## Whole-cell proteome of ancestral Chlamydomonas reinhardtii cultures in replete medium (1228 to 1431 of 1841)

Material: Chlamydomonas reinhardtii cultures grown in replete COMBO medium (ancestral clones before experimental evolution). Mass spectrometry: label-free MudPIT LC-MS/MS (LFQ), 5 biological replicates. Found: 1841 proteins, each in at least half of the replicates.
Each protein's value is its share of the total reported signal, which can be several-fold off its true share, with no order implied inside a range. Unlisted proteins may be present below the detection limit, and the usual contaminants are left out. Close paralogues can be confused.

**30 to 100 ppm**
gene,protein_name
CFAP20,Cilia- and flagella-associated protein 20
CHLRE_01g004950v5,DJ-1/PfpI domain-containing protein
CHLRE_01g017600v5,Pyrrolo-quinoline quinone repeat domain-containing protein
CHLRE_01g037850v5,Lipoyl-binding domain-containing protein
CHLRE_01g042200v5,Uncharacterized protein
CHLRE_01g043450v5,Uncharacterized protein
CHLRE_01g050150v5,NADH:flavin oxidoreductase/NADH oxidase N-terminal domain-containing protein
CHLRE_02g095126v5,4-alpha-glucanotransferase
CHLRE_02g095146v5,Uncharacterized protein
CHLRE_02g097550v5,Transcriptional regulatory protein
CHLRE_02g098250v5,DUF2470 domain-containing protein
CHLRE_02g112150v5,Phospholipase B-like
CHLRE_02g144005v5,Uncharacterized protein
CHLRE_02g147302v5,Aminotransferase class I/classII large domain-containing protein
CHLRE_03g164300v5,Uncharacterized protein
CHLRE_03g173350v5,CR074 protein
CHLRE_03g174750v5,Uncharacterized protein
CHLRE_03g175750v5,JmjC domain-containing protein
CHLRE_03g178250v5,NADH:ubiquinone oxidoreductase 13 kD-like subunit
CHLRE_03g181250v5,NAD(P)-binding domain-containing protein
CHLRE_03g185600v5,Lipoyl-binding domain-containing protein
CHLRE_03g190100v5,Eukaryotic translation initiation factor 3 subunit B
CHLRE_03g193700v5,AB hydrolase-1 domain-containing protein
CHLRE_03g199423v5,"Dihydroorotate dehydrogenase (quinone), mitochondrial"
CHLRE_04g212300v5,PPM-type phosphatase domain-containing protein
CHLRE_05g241750v5,Protein-serine/threonine kinase
CHLRE_05g243451v5,Maf-like protein
CHLRE_06g249750v5,Uncharacterized protein
CHLRE_06g251450v5,"Quinolinate synthase, chloroplastic"
CHLRE_06g254400v5,fumarate hydratase
CHLRE_06g261900v5,Uncharacterized protein
CHLRE_06g267350v5,Amidinotransferase
CHLRE_06g273750v5,ABC transporter domain-containing protein
CHLRE_06g278122v5,Lipid-binding serum glycoprotein C-terminal domain-containing protein
CHLRE_06g278239v5,RRM domain-containing protein
CHLRE_06g279150v5,aspartate--tRNA ligase
CHLRE_06g281600v5,Uncharacterized protein
CHLRE_06g290100v5,Syntaxin 6
CHLRE_06g310000v5,Clathrin/coatomer adaptor adaptin-like N-terminal domain-containing protein
CHLRE_06g310950v5,FAD dependent oxidoreductase domain-containing protein
CHLRE_07g313122v5,"Probable glutamyl endopeptidase, chloroplastic"
CHLRE_07g325755v5,YCII-related domain-containing protein
CHLRE_07g329650v5,DUF924 domain-containing protein
CHLRE_07g330100v5,dolichyl-diphosphooligosaccharide--protein glycotransferase
CHLRE_07g333150v5,Uncharacterized protein
CHLRE_07g349250v5,Cupin type-2 domain-containing protein
CHLRE_07g350750v5,Ubiquinol oxidase
CHLRE_07g352350v5,AAA+ ATPase domain-containing protein
CHLRE_08g371450v5,Coatomer subunit zeta
CHLRE_08g373100v5,Cytochrome P450
CHLRE_08g381702v5,"Succinate-semialdehyde dehydrogenase, mitochondrial"
CHLRE_09g391023v5,Serine/threonine-protein phosphatase
CHLRE_09g394473v5,CBM20 domain-containing protein
CHLRE_09g396326v5,GYF domain-containing protein
CHLRE_09g396500v5,Sucrose phosphatase-like domain-containing protein
CHLRE_09g410600v5,protein-serine/threonine phosphatase
CHLRE_09g414050v5,RuvB-like helicase
CHLRE_09g416850v5,Rhodanese domain-containing protein
CHLRE_10g418450v5,Uncharacterized protein
CHLRE_10g419050v5,Uncharacterized protein
CHLRE_10g421600v5,threonine--tRNA ligase
CHLRE_10g424450v5,Uncharacterized protein
CHLRE_10g427250v5,Profilin
CHLRE_10g432000v5,DNA damage-binding protein 1
CHLRE_10g439700v5,RRM domain-containing protein
CHLRE_10g451400v5,Molybdopterin biosynthesis protein CNX1
CHLRE_10g461950v5,Proteasome subunit beta
CHLRE_11g481250v5,AB hydrolase-1 domain-containing protein
CHLRE_12g501050v5,Aldehyde dehydrogenase domain-containing protein
CHLRE_12g531550v5,Eukaryotic translation initiation factor 2 subunit beta
CHLRE_12g534350v5,3-hydroxybutyryl-CoA dehydrogenase
CHLRE_12g537550v5,Uncharacterized protein
CHLRE_12g551900v5,Uncharacterized protein
CHLRE_12g553100v5,Enhancer of mRNA-decapping protein 4 C-terminal domain-containing protein
CHLRE_12g554100v5,Uncharacterized protein
CHLRE_12g554350v5,Uncharacterized protein
CHLRE_12g556600v5,NADP-dependent glyceraldehyde-3-phosphate dehydrogenase
CHLRE_12g558600v5,Uncharacterized protein
CHLRE_12g560800v5,Peptidase M20 dimerisation domain-containing protein
CHLRE_13g565250v5,UspA domain-containing protein
CHLRE_13g586050v5,Thioredoxin domain-containing protein
CHLRE_13g586450v5,N-acetyltransferase domain-containing protein
CHLRE_14g616100v5,FK506-binding protein
CHLRE_14g616600v5,G domain-containing protein
CHLRE_14g619550v5,Proteasome subunit alpha type-3
CHLRE_14g625750v5,Uncharacterized protein
CHLRE_14g628100v5,RRM domain-containing protein
CHLRE_14g631900v5,EndoU domain-containing protein
CHLRE_14g632000v5,GrpE protein homolog
CHLRE_16g665400v5,Small nuclear ribonucleoprotein Sm D1
CHLRE_16g672750v5,K Homology domain-containing protein
CHLRE_16g675350v5,tripeptidyl-peptidase II
CHLRE_16g676197v5,26S proteasome non-ATPase regulatory subunit 2 homolog
CHLRE_16g676450v5,Uncharacterized protein
CHLRE_16g676650v5,AP-1 complex subunit gamma
CHLRE_16g679550v5,Serpin domain-containing protein
CHLRE_16g688050v5,Uncharacterized protein
CHLRE_16g689871v5,isoleucine--tRNA ligase
CHLRE_16g693601v5,Hydroxyproline-rich cell wall protein
CHLRE_16g694400v5,Mce/MlaD domain-containing protein
CHLRE_17g708350v5,Uncharacterized protein
CHLRE_17g726700v5,AMP-dependent synthetase/ligase domain-containing protein
CHLRE_17g747247v5,AAA+ ATPase domain-containing protein
CHLRE_19g750147v5,Uncharacterized protein
CHLRE_19g750547v5,NADH:ubiquinone reductase (non-electrogenic)
Cre07.g330200.t1.2,
Cre09.g393150.t1.2,
Cre09.g393173.t1.1,
Cre10.g434650.t1.1,
Cre16.g683050.t1.1,
P05434,Caltractin
rps11,Small ribosomal subunit protein uS11c
ycf3,Photosystem I assembly protein Ycf3

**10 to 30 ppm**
gene,name
CHLRE_01g003550v5,Rhodanese domain-containing protein
CHLRE_01g011500v5,MPN domain-containing protein
CHLRE_01g015600v5,TOG domain-containing protein
CHLRE_01g044700v5,Glutathione S-transferase
CHLRE_02g078226v5,Uncharacterized protein
CHLRE_02g083800v5,NAD(P)-binding domain-containing protein
CHLRE_02g106850v5,Uncharacterized protein
CHLRE_02g143550v5,Uncharacterized protein
CHLRE_02g143667v5,Plastid lipid-associated protein/fibrillin conserved domain-containing protein
CHLRE_03g154950v5,Uncharacterized protein
CHLRE_03g155650v5,Clathrin light chain
CHLRE_03g155750v5,C-type lectin domain-containing protein
CHLRE_03g172500v5,Ubiquinol oxidase
CHLRE_03g178450v5,Protein groES
CHLRE_03g183400v5,Uncharacterized protein
CHLRE_03g190850v5,Uncharacterized protein
CHLRE_03g195388v5,Uncharacterized protein
CHLRE_03g213425v5,Uncharacterized protein
CHLRE_04g225350v5,GYF domain-containing protein
CHLRE_05g232752v5,Uncharacterized protein
CHLRE_05g234651v5,Glucose-6-phosphate 1-epimerase
CHLRE_05g242300v5,Eukaryotic translation initiation factor 3 subunit 7
CHLRE_05g243450v5,Galactose oxidase-like Early set domain-containing protein
CHLRE_05g247400v5,Rhodanese domain-containing protein
CHLRE_06g274700v5,Ubiquitin thioesterase OTU
CHLRE_06g278225v5,Uncharacterized protein
CHLRE_06g279750v5,Methionine aminopeptidase
CHLRE_06g281350v5,Lon protease homolog
CHLRE_06g293582v5,Leucine--tRNA ligase
CHLRE_06g303700v5,Uncharacterized protein
CHLRE_06g308900v5,Bacterial surface antigen (D15) domain-containing protein
CHLRE_06g308950v5,Reticulon-like protein
CHLRE_07g340450v5,Fibrocystin-L
CHLRE_07g349700v5,NAD(P)-binding domain-containing protein
CHLRE_07g350500v5,valine--tRNA ligase
CHLRE_07g354200v5,glyceraldehyde-3-phosphate dehydrogenase (NADP(+)) (phosphorylating)
CHLRE_08g358950v5,MICOS complex subunit MIC60
CHLRE_08g363874v5,Alpha-glucan water dikinase phosphohistidine-like domain-containing protein
CHLRE_08g365065v5,Uncharacterized protein
CHLRE_08g372800v5,Splicing factor 3B subunit 3
CHLRE_08g375550v5,Methyltransferase type 11 domain-containing protein
CHLRE_08g380201v5,Uncharacterized protein
CHLRE_09g388500v5,Rubisco LSMT substrate-binding domain-containing protein
CHLRE_09g391838v5,Fungal lipase-type domain-containing protein
CHLRE_09g396438v5,Uncharacterized protein
CHLRE_09g406983v5,CobW C-terminal domain-containing protein
CHLRE_09g408851v5,Uncharacterized protein
CHLRE_09g410650v5,ATP phosphoribosyltransferase
CHLRE_10g428200v5,Uncharacterized protein
CHLRE_10g446550v5,V-type proton ATPase subunit F
CHLRE_10g450400v5,NADH:ubiquinone oxidoreductase 24 kD subunit
CHLRE_10g456100v5,NAD(P)H dehydrogenase (quinone)
CHLRE_10g460050v5,Chloroplast Flu-like protein long form
CHLRE_10g462300v5,PX domain-containing protein
CHLRE_10g463350v5,Uncharacterized protein
CHLRE_11g467682v5,Serine hydrolase domain-containing protein
CHLRE_11g476650v5,pullulanase
CHLRE_11g482001v5,Uncharacterized protein
CHLRE_12g483650v5,Protein kinase domain-containing protein
CHLRE_12g490000v5,S1 motif domain-containing protein
CHLRE_12g495650v5,Guanine nucleotide-binding protein subunit beta-like protein
CHLRE_12g497350v5,Uncharacterized protein
CHLRE_12g513150v5,DEK-C domain-containing protein
CHLRE_12g542300v5,Uncharacterized protein
CHLRE_12g544050v5,RRM domain-containing protein
CHLRE_12g546650v5,E2 ubiquitin-conjugating enzyme
CHLRE_12g550700v5,phosphoribosylglycinamide formyltransferase 1
CHLRE_12g555550v5,Gelsolin-like domain-containing protein
CHLRE_13g567650v5,Lysosomal Pro-X carboxypeptidase
CHLRE_14g613600v5,Uncharacterized protein
CHLRE_14g614100v5,Dolichyl-diphosphooligosaccharide--protein glycosyltransferase 48 kDa subunit
CHLRE_14g616700v5,Uncharacterized protein
CHLRE_15g635650v5,SAP domain-containing protein
CHLRE_16g656300v5,Dihydrodipicolinate reductase N-terminal domain-containing protein
CHLRE_16g660800v5,Tim44-like domain-containing protein
CHLRE_16g672385v5,histidinol-phosphate transaminase
CHLRE_16g682100v5,Ketoreductase domain-containing protein
CHLRE_16g685400v5,Uncharacterized protein
CHLRE_16g693203v5,ABC transporter domain-containing protein
CHLRE_17g715300v5,Polycystin cation channel PKD1/PKD2 domain-containing protein
CHLRE_17g717900v5,Pherophorin domain-containing protein
CHLRE_17g725400v5,Uncharacterized protein
CHLRE_17g731350v5,Uncharacterized protein
CHLRE_17g737250v5,"Elongation factor Tu, chloroplastic"
CHLRE_17g742200v5,Regulator of chromosome condensation
Cre05.g248500.t1.2,
Cre06.g252650.t1.2,
Cre06.g275900.t1.2,
Cre12.g499500.t1.1,
Cre12.g561550.t1.2,
Cre17.g734612.t1.1,